## Proteome of exponentially growing Saccharomyces cerevisiae Sigma1278b cells in minimal glucose medium [1-452 of 3619]

Cells of the Sigma1278b strain of baker's yeast were grown in a minimal, buffered medium with glucose and ammonium and harvested in exponential phase, at low culture density well before the glucose ran out. In this state yeast ferments glucose to ethanol even with oxygen present and devotes much of its protein to growth. Whole-cell lysates were digested and measured by label-free data-independent acquisition.

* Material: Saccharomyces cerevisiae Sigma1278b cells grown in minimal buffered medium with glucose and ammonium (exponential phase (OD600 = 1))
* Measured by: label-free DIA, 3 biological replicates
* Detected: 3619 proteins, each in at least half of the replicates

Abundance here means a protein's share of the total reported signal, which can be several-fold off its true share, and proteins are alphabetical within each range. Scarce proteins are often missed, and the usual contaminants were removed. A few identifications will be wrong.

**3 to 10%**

| gene name | protein name |
| --- | --- |
| ENO1/ENO2 | Enolase 1 |
| TDH2/TDH3/TDH1 | Glyceraldehyde-3-phosphate dehydrogenase 2 |

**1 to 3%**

| symbol | protein |
| --- | --- |
| ADH1 | Alcohol dehydrogenase 1 |
| ANB1/HYP2 | Eukaryotic translation initiation factor 5A-2 |
| CDC19 | Pyruvate kinase 1 |
| ENO2 | Enolase 2 |
| GPM1 | Phosphoglycerate mutase 1 |
| MET6 | 5-methyltetrahydropteroyltriglutamate--homocysteine methyltransferase |
| PDC1 | Pyruvate decarboxylase isozyme 1 |
| PGK1 | Phosphoglycerate kinase |
| RPL12A/RPL12B | Large ribosomal subunit protein uL11A |
| RPS14A/RPS14B | Small ribosomal subunit protein uS11A |
| SSB1/SSB2 | Ribosome-associated molecular chaperone SSB1 |
| TEF1 | Elongation factor 1-alpha |
| TPI1 | Triosephosphate isomerase |

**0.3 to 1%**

| symbol | protein |
| --- | --- |
| ADO1 | Adenosine kinase |
| AHP1 | Peroxiredoxin AHP1 |
| ARG1 | Argininosuccinate synthase |
| ASC1 | Small ribosomal subunit protein RACK1 |
| BMH1/BMH2 | Protein BMH1 |
| EFB1 | Elongation factor 1-beta |
| EFT1 | Elongation factor 2 |
| EGD2 | Nascent polypeptide-associated complex subunit alpha |
| FBA1 | Fructose-bisphosphate aldolase |
| GDH1 | NADP-specific glutamate dehydrogenase 1 |
| GND1 | 6-phosphogluconate dehydrogenase, decarboxylating 1 |
| GSP1/GSP2 | GTP-binding nuclear protein GSP1/CNR1 |
| HXK2 | Hexokinase-2 |
| HYP2 | Eukaryotic translation initiation factor 5A-1 |
| ILV5 | Ketol-acid reductoisomerase, mitochondrial |
| IPP1 | Inorganic pyrophosphatase |
| MET17 | Homocysteine/cysteine synthase |
| RPL23A/RPL23B | Large ribosomal subunit protein uL14A |
| RPL31A/RPL31B | Large ribosomal subunit protein eL31A |
| RPP0 | Large ribosomal subunit protein uL10 |
| RPP1A | Large ribosomal subunit protein P1A |
| RPP2A | Large ribosomal subunit protein P2A |
| RPP2B | Large ribosomal subunit protein P2B |
| RPS0A/RPS0B | Small ribosomal subunit protein uS2A |
| RPS19A/RPS19B | Small ribosomal subunit protein eS19A |
| RPS20 | Small ribosomal subunit protein uS10 |
| RPS22A | Small ribosomal subunit protein uS8A |
| RPS27A/RPS27B | Small ribosomal subunit protein eS27A |
| RPS28A | Small ribosomal subunit protein eS28A |
| RPS3 | Small ribosomal subunit protein uS3 |
| RPS31 | Ubiquitin-ribosomal protein eS31 fusion protein |
| RPS5 | Small ribosomal subunit protein uS7 |
| SAH1 | Adenosylhomocysteinase |
| SAM1/SAM2 | S-adenosylmethionine synthase 1 |
| SAM2 | S-adenosylmethionine synthase 2 |
| SHM2 | Serine hydroxymethyltransferase, cytosolic |
| SSA1/SSA2 | Heat shock protein SSA1 |
| SSA2 | Heat shock protein SSA2 |
| TDH3 | Glyceraldehyde-3-phosphate dehydrogenase 3 |
| TIF1 | ATP-dependent RNA helicase eIF4A |
| TMA19 | Translationally-controlled tumor protein homolog |
| TSA1 | Peroxiredoxin TSA1 |
| YEF3 | Elongation factor 3A |
| ZEO1 | Protein ZEO1 |

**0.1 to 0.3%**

| symbol | description |
| --- | --- |
| ACO1 | Aconitate hydratase, mitochondrial |
| ACO2 | Homocitrate dehydratase, mitochondrial |
| ACT1 | Actin |
| ADE1 | Phosphoribosylaminoimidazole-succinocarboxamide synthase |
| ADE12 | Adenylosuccinate synthetase |
| ADE13 | Adenylosuccinate lyase |
| ADE17 | Bifunctional purine biosynthesis protein ADE17 |
| ADE57 | Bifunctional purine biosynthetic protein ADE5,7 |
| ADE6 | Phosphoribosylformylglycinamidine synthase |
| ADK1 | Adenylate kinase |
| ALD6 | Magnesium-activated aldehyde dehydrogenase, cytosolic |
| ARF1/ARF2 | ADP-ribosylation factor 1 |
| ARG4 | Argininosuccinate lyase |
| ARO4 | Phospho-2-dehydro-3-deoxyheptonate aldolase, tyrosine-inhibited |
| ATP2 | ATP synthase subunit beta, mitochondrial |
| CDC25 | Cell division control protein 25 |
| COF1 | Cofilin |
| CPA2 | Carbamoyl phosphate synthase arginine-specific large chain |
| CPR1 | Peptidyl-prolyl cis-trans isomerase |
| CYS3 | Cystathionine gamma-lyase |
| DLD3 | D-2-hydroxyglutarate--pyruvate transhydrogenase DLD3 |
| DMA1 | E3 ubiquitin-protein ligase DMA1 |
| ECM33 | Cell wall protein ECM33 |
| EGD1 | Nascent polypeptide-associated complex subunit beta-1 |
| ERG10 | Acetyl-CoA acetyltransferase |
| ERG13 | Hydroxymethylglutaryl-CoA synthase |
| ERG20 | Farnesyl pyrophosphate synthase |
| FPR1 | FK506-binding protein 1 |
| FSH1 | Family of serine hydrolases 1 |
| GLN1 | Glutamine synthetase |
| GPP1 | Glycerol-1-phosphate phosphohydrolase 1 |
| HOM2 | Aspartate-semialdehyde dehydrogenase |
| HOM6 | Homoserine dehydrogenase |
| HPT1 | Hypoxanthine-guanine phosphoribosyltransferase |
| HSC82 | ATP-dependent molecular chaperone HSC82 |
| HSP10 | 10 kDa heat shock protein, mitochondrial |
| HSP60 | Heat shock protein 60, mitochondrial |
| HSP82/HSC82 | ATP-dependent molecular chaperone HSP82 |
| HTB1/HTB2 | Histone H2B.1 |
| HTZ1 | Histone H2A.Z |
| IDP1 | Isocitrate dehydrogenase [NADP], mitochondrial |
| ILV6 | Acetolactate synthase small subunit, mitochondrial |
| INP54 | Phosphatidylinositol 4,5-bisphosphate 5-phosphatase INP54 |
| KRS1 | Lysine--tRNA ligase, cytoplasmic |
| LYS12 | Homoisocitrate dehydrogenase, mitochondrial |
| LYS2 | L-2-aminoadipate reductase |
| LYS20/LYS21 | Homocitrate synthase, cytosolic isozyme |
| LYS21 | Homocitrate synthase, mitochondrial |
| LYS9 | Saccharopine dehydrogenase [NADP(+), L-glutamate-forming] |
| MBF1 | Multiprotein-bridging factor 1 |
| MET14 | Adenylyl-sulfate kinase |
| MMF1 | Protein MMF1, mitochondrial |
| MVD1 | Diphosphomevalonate decarboxylase |
| PAB1 | Polyadenylate-binding protein, cytoplasmic and nuclear |
| PDH1 | Probable 2-methylcitrate dehydratase |
| PDI1 | Protein disulfide-isomerase |
| PDX3 | Pyridoxamine 5'-phosphate oxidase |
| PGI1 | Glucose-6-phosphate isomerase |
| PIL1 | Sphingolipid long chain base-responsive protein PIL1 |
| POR1 | Non-selective voltage-gated ion channel 1 |
| PSA1 | Mannose-1-phosphate guanyltransferase |
| RPL10 | Large ribosomal subunit protein uL16 |
| RPL11A/RPL11B | Large ribosomal subunit protein uL5A |
| RPL13B | Large ribosomal subunit protein eL13B |
| RPL14B | Large ribosomal subunit protein eL14B |
| RPL19A/RPL19B | Large ribosomal subunit protein eL19A |
| RPL20A/RPL20B | Large ribosomal subunit protein eL20A |
| RPL25 | Large ribosomal subunit protein uL23 |
| RPL26B | Large ribosomal subunit protein uL24B |
| RPL30 | Large ribosomal subunit protein eL30 |
| RPL38 | Large ribosomal subunit protein eL38 |
| RPL43A/RPL43B | Large ribosomal subunit protein eL43A |
| RPL4A | Large ribosomal subunit protein uL4A |
| RPL5 | Large ribosomal subunit protein uL18 |
| RPL6A | Large ribosomal subunit protein eL6A |
| RPL6B/RPL6A | Large ribosomal subunit protein eL6B |
| RPL7A/RPL7B | Large ribosomal subunit protein uL30A |
| RPL9A/RPL9B | Large ribosomal subunit protein uL6A |
| RPS0B | Small ribosomal subunit protein uS2B |
| RPS10B/RPS10A | Small ribosomal subunit protein eS10B |
| RPS12 | Small ribosomal subunit protein eS12 |
| RPS15 | Small ribosomal subunit protein uS19 |
| RPS16A/RPS16B | Small ribosomal subunit protein uS9A |
| RPS17A/RPS17B | Small ribosomal subunit protein eS17A |
| RPS18A/RPS18B | Small ribosomal subunit protein uS13A |
| RPS21A/RPS21B | Small ribosomal subunit protein eS21A |
| RPS24A/RPS24B | Small ribosomal subunit protein eS24A |
| RPS26A/RPS26B | Small ribosomal subunit protein eS26A |
| RPS7A | Small ribosomal subunit protein eS7A |
| RPS8A/RPS8B | Small ribosomal subunit protein eS8A |
| SEC53 | Phosphomannomutase |
| SER1 | Phosphoserine aminotransferase |
| SNU13 | 13 kDa ribonucleoprotein-associated protein |
| SOD1 | Superoxide dismutase [Cu-Zn] |
| SPE3 | Spermidine synthase SPE3 |
| SSC1 | Import motor subunit, mitochondrial |
| SSE1 | Heat shock protein homolog SSE1 |
| SSZ1 | Ribosome-associated complex subunit SSZ1 |
| STI1 | Heat shock protein STI1 |
| STM1 | Suppressor protein STM1 |
| TAL1 | Transaldolase |
| THR4 | Threonine synthase |
| TIF6 | Eukaryotic translation initiation factor 6 |
| TKL1 | Transketolase 1 |
| TRX1 | Thioredoxin-1 |
| URA5 | Orotate phosphoribosyltransferase 1 |
| VMA1 | V-type proton ATPase catalytic subunit A |
| VMA4 | V-type proton ATPase subunit E |
| YLR179C | Uncharacterized protein YLR179C |

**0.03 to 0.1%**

| gene name | protein |
| --- | --- |
| AAT2 | Aspartate aminotransferase, cytoplasmic |
| ABF2 | ARS-binding factor 2, mitochondrial |
| ABP1 | Actin-binding protein |
| ACS2 | Acetyl-coenzyme A synthetase 2 |
| ADE3 | C-1-tetrahydrofolate synthase, cytoplasmic |
| ADE4 | Amidophosphoribosyltransferase |
| ADH3 | Alcohol dehydrogenase 3, mitochondrial |
| ADH6 | NADP-dependent alcohol dehydrogenase 6 |
| AGE2 | ADP-ribosylation factor GTPase-activating protein effector protein 2 |
| ALA1 | Alanine--tRNA ligase, mitochondrial |
| APA1 | Protein APA1 |
| APE3 | Aminopeptidase Y |
| APT1 | Adenine phosphoribosyltransferase 1 |
| ARB1 | ABC transporter ATP-binding protein ARB1 |
| ARC1 | tRNA-aminoacylation cofactor ARC1 |
| ARG3 | Ornithine carbamoyltransferase |
| ARG5,6 | Protein ARG5,6, mitochondrial |
| ARG7 | Arginine biosynthesis bifunctional protein ArgJ, mitochondrial |
| ARO2 | Chorismate synthase ARO2 |
| ARO3 | Phospho-2-dehydro-3-deoxyheptonate aldolase, phenylalanine-inhibited |
| ARO8 | Aromatic/aminoadipate aminotransferase 1 |
| ASN2 | Asparagine synthetase [glutamine-hydrolyzing] 2 |
| ATP1 | ATP synthase subunit alpha, mitochondrial |
| BAT1 | Branched-chain-amino-acid aminotransferase, mitochondrial |
| BCP1 | Protein BCP1 |
| BDH1 | (R,R)-butanediol dehydrogenase |
| BGL2 | Glucan 1,3-beta-glucosidase |
| BMH2 | Protein BMH2 |
| BNA1 | 3-hydroxyanthranilate 3,4-dioxygenase |
| CCT2 | T-complex protein 1 subunit beta |
| CCT7 | T-complex protein 1 subunit eta |
| CDC28 | Cyclin-dependent kinase 1 |
| CDC33 | Eukaryotic translation initiation factor 4E |
| CDC48 | Cell division control protein 48 |
| CDC60 | Leucine--tRNA ligase, cytoplasmic |
| CDS1 | Phosphatidate cytidylyltransferase |
| CIT1 | Citrate synthase, mitochondrial |
| CMD1 | Calmodulin |
| COR1 | Cytochrome b-c1 complex subunit 1, mitochondrial |
| COX4 | Cytochrome c oxidase subunit 4, mitochondrial |
| COX6 | Cytochrome c oxidase subunit 6, mitochondrial |
| CPA1 | Carbamoyl phosphate synthase arginine-specific small chain |
| CPR3 | Peptidyl-prolyl cis-trans isomerase C, mitochondrial |
| CYB5 | Cytochrome b5 |
| CYC1 | Cytochrome c isoform 1 |
| CYS4 | Cystathionine beta-synthase |
| DAK1 | Dihydroxyacetone kinase 1 |
| DBP2 | ATP-dependent RNA helicase DBP2 |
| DED81 | Asparagine--tRNA ligase, cytoplasmic |
| DEF1 | RNA polymerase II degradation factor 1 |
| DPH5 | Diphthine methyl ester synthase |
| DPS1 | Aspartate--tRNA ligase, cytoplasmic |
| DSK2 | Ubiquitin domain-containing protein DSK2 |
| DUG1 | Cys-Gly metallodipeptidase DUG1 |
| DYS1 | Deoxyhypusine synthase |
| EFM5 | Protein-lysine N-methyltransferase EFM5 |
| ERG2 | C-8 sterol isomerase ERG2 |
| FCY1 | Cytosine deaminase |
| FMP32 | Protein FMP32, mitochondrial |
| FMP52 | Protein FMP52, mitochondrial |
| FRD1 | Fumarate reductase 1 |
| FRS1 | Phenylalanine--tRNA ligase beta subunit |
| FRS2 | Phenylalanine--tRNA ligase alpha subunit |
| FUR1 | Uracil phosphoribosyltransferase |
| GAS1 | 1,3-beta-glucanosyltransferase GAS1 |
| GCV1 | Aminomethyltransferase, mitochondrial |
| GCV3 | Glycine cleavage system H protein, mitochondrial |
| GIS2 | Zinc finger protein GIS2 |
| GLC3 | 1,4-alpha-glucan-branching enzyme |
| GLC7 | Serine/threonine-protein phosphatase PP1-2 |
| GLT1 | Glutamate synthase [NADH] |
| GPD1 | Glycerol-3-phosphate dehydrogenase [NAD(+)] 1 |
| GRS1 | Glycine--tRNA ligase 1, mitochondrial |
| GRX1 | Glutaredoxin-1 |
| GUA1 | GMP synthase [glutamine-hydrolyzing] |
| GUK1 | Guanylate kinase |
| GUS1 | Glutamate--tRNA ligase, cytoplasmic |
| GVP36 | Protein GVP36 |
| HAM1 | Inosine triphosphate pyrophosphatase |
| HCR1 | Eukaryotic translation initiation factor 3 subunit J |
| HEF3 | Elongation factor 3B |
| HIS1 | ATP phosphoribosyltransferase |
| HIS4 | Histidine biosynthesis trifunctional protein |
| HIS5 | Histidinol-phosphate aminotransferase |
| HIS7 | Imidazole glycerol phosphate synthase hisHF |
| HMF1 | Protein HMF1 |
| HRI1 | Protein HRI1 |
| HTA1/HTA2 | Histone H2A.1 |
| HTS1 | Histidine--tRNA ligase, mitochondrial |
| IDH1 | Isocitrate dehydrogenase [NAD] subunit 1, mitochondrial |
| IDI1 | Isopentenyl-diphosphate delta-isomerase |
| ILS1 | Isoleucine--tRNA ligase, cytoplasmic |
| ILV2 | Acetolactate synthase catalytic subunit, mitochondrial |
| ILV3 | Dihydroxy-acid dehydratase, mitochondrial |
| IMD3 | Inosine-5'-monophosphate dehydrogenase 3 |
| IMD4 | Inosine-5'-monophosphate dehydrogenase 4 |
| JEN1 | Carboxylic acid transporter protein homolog |
| KAP123 | Importin subunit beta-4 |
| KAR2 | Endoplasmic reticulum chaperone BiP |
| KES1 | Oxysterol-binding protein homolog 4 |
| LAM4 | Membrane-anchored lipid-binding protein LAM4 |
| LAT1 | Dihydrolipoyllysine-residue acetyltransferase component of pyruvate dehydrogenase complex, mitochondrial |
| LEU1 | 3-isopropylmalate dehydratase |
| LEU2 | 3-isopropylmalate dehydrogenase |
| LEU4 | 2-isopropylmalate synthase |
| LIA1 | Deoxyhypusine hydroxylase |
| LPD1 | Dihydrolipoyl dehydrogenase, mitochondrial |
| LSP1 | Sphingolipid long chain base-responsive protein LSP1 |
| LYS1 | Saccharopine dehydrogenase [NAD(+), L-lysine-forming] |
| LYS4 | Homoaconitase, mitochondrial |
| MAE1 | NAD-dependent malic enzyme, mitochondrial |
| MCK1 | Protein kinase MCK1 |
| MDH1 | Malate dehydrogenase, mitochondrial |
| MET3 | Sulfate adenylyltransferase |
| MET5 | Sulfite reductase [NADPH] subunit beta |
| MGE1 | GrpE protein homolog, mitochondrial |
| MLC1 | Myosin light chain 1 |
| MRP8 | Uncharacterized protein MRP8 |
| MTD1 | Methylenetetrahydrofolate dehydrogenase [NAD(+)] |
| MXR1 | Peptide methionine sulfoxide reductase |
| NHP6A | Non-histone chromosomal protein 6A |
| NHP6B | Non-histone chromosomal protein 6B |
| NOP1 | rRNA 2'-O-methyltransferase fibrillarin |
| NPC2 | Phosphatidylglycerol/phosphatidylinositol transfer protein |
| NPL3 | Serine/arginine (SR)-type shuttling mRNA binding protein NPL3 |
| NSR1 | Nuclear localization sequence-binding protein |
| NTF2 | Nuclear transport factor 2 |
| OLA1 | Obg-like ATPase 1 |
| OYE2 | NADPH dehydrogenase 2 |
| PAA1 | Polyamine N-acetyltransferase 1 |
| PDB1 | Pyruvate dehydrogenase E1 component subunit beta, mitochondrial |
| PFY1 | Profilin |
| PMA1/PMA2 | Plasma membrane ATPase 1 |
| PMI40 | Mannose-6-phosphate isomerase |
| PMU1 | Probable phosphoglycerate mutase PMU1 |
| POL30 | Proliferating cell nuclear antigen |
| PRE1 | Proteasome subunit beta type-4 |
| PRE10 | Probable proteasome subunit alpha type-7 |
| PRE3 | Proteasome subunit beta type-1 |
| PRE6 | Proteasome subunit alpha type-4 |
| PRE7 | Proteasome subunit beta type-6 |
| PRE8 | Proteasome subunit alpha type-2 |
| PRE9 | Proteasome subunit alpha type-3 |
| PRO3 | Pyrroline-5-carboxylate reductase |
| PUB1 | Nuclear and cytoplasmic polyadenylated RNA-binding protein PUB1 |
| PUP2 | Proteasome subunit alpha type-5 |
| PYC1/PYC2 | Pyruvate carboxylase 1 |
| PYC2 | Pyruvate carboxylase 2 |
| PYP1 | Polyol phosphate phosphatase PYP1 |
| QCR2 | Cytochrome b-c1 complex subunit 2, mitochondrial |
| QCR7 | Cytochrome b-c1 complex subunit 7, mitochondrial |
| RAD23 | UV excision repair protein RAD23 |
| RDL1 | Thiosulfate:glutathione sulfurtransferase |
| RHO1 | GTP-binding protein RHO1 |
| RIB3 | 3,4-dihydroxy-2-butanone 4-phosphate synthase |
| RIM1 | Single-stranded DNA-binding protein RIM1, mitochondrial |
| RNR2 | Ribonucleoside-diphosphate reductase small chain 1 |
| RNR4 | Ribonucleoside-diphosphate reductase small chain 2 |
| RPL15A | Large ribosomal subunit protein eL15A |
| RPL17A/RPL17B | Large ribosomal subunit protein uL22A |
| RPL18A/RPL18B | Large ribosomal subunit protein eL18A |
| RPL1A/RPL1B | Large ribosomal subunit protein uL1A |
| RPL21A/RPL21B | Large ribosomal subunit protein eL21A |
| RPL22A | Large ribosomal subunit protein eL22A |
| RPL24A/RPL24B | Large ribosomal subunit protein eL24A |
| RPL27A/RPL27B | Large ribosomal subunit protein eL27A |
| RPL28 | Large ribosomal subunit protein uL15 |
| RPL2A/RPL2B | Large ribosomal subunit protein uL2A |
| RPL3 | Large ribosomal subunit protein uL3 |
| RPL32 | Large ribosomal subunit protein eL32 |
| RPL33A/RPL33B | Large ribosomal subunit protein eL33A |
| RPL34B/RPL34A | Large ribosomal subunit protein eL34B |
| RPL35A/RPL35B | Large ribosomal subunit protein uL29A |
| RPL36B/RPL36A | Large ribosomal subunit protein eL36B |
| RPL39 | Large ribosomal subunit protein eL39 |
| RPL8A/RPL8B | Large ribosomal subunit protein eL8A |
| RPN10 | 26S proteasome regulatory subunit RPN10 |
| RPN13 | 26S proteasome regulatory subunit RPN13 |
| RPO26 | DNA-directed RNA polymerases I, II, and III subunit RPABC2 |
| RPS13 | Small ribosomal subunit protein uS15 |
| RPS1B/RPS1A | Small ribosomal subunit protein eS1B |
| RPS2 | Small ribosomal subunit protein uS5 |
| RPS23A/RPS23B | Small ribosomal subunit protein uS12A |
| RPS25B/RPS25A | Small ribosomal subunit protein eS25B |
| RPS29A | Small ribosomal subunit protein uS14A |
| RPS29B | Small ribosomal subunit protein uS14B |
| RPS4A/RPS4B | Small ribosomal subunit protein eS4A |
| RPS6A/RPS6B | Small ribosomal subunit protein eS6A |
| RPS7B | Small ribosomal subunit protein eS7B |
| RPS9B | Small ribosomal subunit protein uS4B |
| RPT2 | 26S proteasome regulatory subunit 4 homolog |
| RPT3 | 26S proteasome regulatory subunit 6B homolog |
| RPT5 | 26S proteasome regulatory subunit 6A |
| RPT6 | 26S proteasome regulatory subunit 8 homolog |
| RTN1 | Reticulon-like protein 1 |
| RVB2 | RuvB-like protein 2 |
| SAR1 | Small COPII coat GTPase SAR1 |
| SBA1 | Co-chaperone protein SBA1 |
| SBP1 | Single-stranded nucleic acid-binding protein |
| SCP160 | Protein SCP160 |
| SCS2 | Vesicle-associated membrane protein-associated protein SCS2 |
| SEC14 | SEC14 cytosolic factor |
| SER3/SER33 | D-3-phosphoglycerate dehydrogenase 1 |
| SER33 | D-3-phosphoglycerate dehydrogenase 2 |
| SES1 | Serine--tRNA ligase, cytoplasmic |
| SFM1 | Protein arginine N-methyltransferase SFM1 |
| SGT2 | Small glutamine-rich tetratricopeptide repeat-containing protein 2 |
| SHB17 | Sedoheptulose 1,7-bisphosphatase |
| SKP1 | Suppressor of kinetochore protein 1 |
| SMT3 | Ubiquitin-like protein SMT3 |
| SOL3 | 6-phosphogluconolactonase 3 |
| SPA2 | Protein SPA2 |
| SSB2 | Ribosome-associated molecular chaperone SSB2 |
| STR3 | Cystathionine beta-lyase |
| SUB2 | ATP-dependent RNA helicase SUB2 |
| SUI1 | Eukaryotic translation initiation factor eIF-1 |
| SUP45 | Eukaryotic peptide chain release factor subunit 1 |
| TEF4 | Elongation factor 1-gamma 2 |
| THR1 | Homoserine kinase |
| THS1 | Threonine--tRNA ligase, cytoplasmic |
| TIF11 | Eukaryotic translation initiation factor 1A |
| TIF3 | Eukaryotic translation initiation factor 4B |
| TIF34 | Eukaryotic translation initiation factor 3 subunit I |
| TIF35 | Eukaryotic translation initiation factor 3 subunit G |
| TIF5 | Eukaryotic translation initiation factor 5 |
| TIM9 | Mitochondrial import inner membrane translocase subunit TIM9 |
| TOM40 | Mitochondrial import receptor subunit TOM40 |
| TPM1 | Tropomyosin-1 |
| TRP5 | Tryptophan synthase |
| TRR1 | Thioredoxin reductase 1 |
| TRX2 | Thioredoxin-2 |
| TUF1 | Elongation factor Tu, mitochondrial |
| TY1B-NL2 | Transposon Ty1-NL2 Gag-Pol polyprotein |
| TYS1 | Tyrosine--tRNA ligase, cytoplasmic |
| UBA1 | Ubiquitin-activating enzyme E1 1 |
| UBC1 | Ubiquitin-conjugating enzyme E2 1 |
| UBC4 | Ubiquitin-conjugating enzyme E2 4 |
| URA1 | Dihydroorotate dehydrogenase (fumarate) |
| URA3 | Orotidine 5'-phosphate decarboxylase |
| URA4 | Dihydroorotase |
| UTR2 | Congo red hypersensitive protein 2 |
| VAS1 | Valine--tRNA ligase, mitochondrial |
| VMA10 | V-type proton ATPase subunit G |
| VMA2 | V-type proton ATPase subunit B |
| VMA5 | V-type proton ATPase subunit C |
| XPT1 | Xanthine phosphoribosyltransferase 1 |
| YAR1 | Ankyrin repeat-containing protein YAR1 |
| YDJ1 | Mitochondrial protein import protein MAS5 |
| YDR341C | Arginine--tRNA ligase, cytoplasmic |
| YER156C | MYG1 protein YER156C |
| YHB1 | Flavohemoprotein |
| YHR020W | Putative proline--tRNA ligase YHR020W |
| YKE2 | Prefoldin subunit 6 |
| YKT6 | Synaptobrevin homolog YKT6 |
| YMR226C | NADP-dependent 3-hydroxy acid dehydrogenase |
| YNR034W-A | Uncharacterized protein YNR034W-A |
| YPL225W | Protein PBDC1 homolog |
| YPT1 | GTP-binding protein YPT1 |
| YRA1 | RNA annealing protein YRA1 |
| YRB1 | Ran-specific GTPase-activating protein 1 |
| YTA12 | Mitochondrial inner membrane m-AAA protease component YTA12 |
| ZPR1 | Zinc finger chaperone ZPR1 |
| ZUO1 | Zuotin |
| ZWF1 | Glucose-6-phosphate 1-dehydrogenase |

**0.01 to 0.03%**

| gene | protein name |
| --- | --- |
| ADE8 | Phosphoribosylglycinamide formyltransferase |
| CRP1 | Cruciform DNA-recognizing protein 1 |
| EXG1 | Glucan 1,3-beta-glucosidase I/II |
| GCS1 | ADP-ribosylation factor GTPase-activating protein GCS1 |
| GLN4 | Glutamine--tRNA ligase |
| GLY1 | Low specificity L-threonine aldolase |
| HHF1 | Histone H4 |
| HNT1 | Adenosine 5'-monophosphoramidase HNT1 |
| NPT1 | Nicotinate phosphoribosyltransferase |
| QCR6 | Cytochrome b-c1 complex subunit 6, mitochondrial |
| RIB4 | 6,7-dimethyl-8-ribityllumazine synthase |
| RNA1 | Ran GTPase-activating protein 1 |
| RPC10 | DNA-directed RNA polymerases I, II, and III subunit RPABC4 |
| RSM28 | Small ribosomal subunit protein mS46 |
| SAC6 | Fimbrin |
| SCW4 | Probable family 17 glucosidase SCW4 |
| WTM1 | Transcriptional modulator WTM1 |
| YCR043C | Uncharacterized protein YCR043C |
| YKL033W-A | Probable pseudouridine-5'-phosphatase YKL033W-A |
| YNL134C | Uncharacterized protein YNL134C |

Glycolytic and fermentative enzymes (GAPDH, enolase, pyruvate decarboxylase PDC1, alcohol dehydrogenase ADH1, hexokinase 2) and the translation machinery (EF-1α, eIF5A, SSB chaperones, many ribosomal proteins) dominate the top, as expected for cells fermenting glucose and growing fast. Enzymes of the methionine and S-adenosylmethionine cycle (MET6, SAM1/SAM2, MET17, SAH1) also rank high, in line with the cells having to make their own amino acids in minimal medium. Values are each protein's share of the total measured intensity, not absolute amounts.